== A0A287WLH9 Uncharacterized protein, Hordeum vulgare ==

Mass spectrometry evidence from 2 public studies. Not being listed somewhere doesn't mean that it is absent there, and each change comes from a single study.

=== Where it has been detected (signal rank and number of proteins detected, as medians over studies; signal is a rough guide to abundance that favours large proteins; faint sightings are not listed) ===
- root tip; #1100 of 3900 (1 study)
- shoot; #1000 of 1800 (1 study)
- root; #1100 of 1900 (1 study)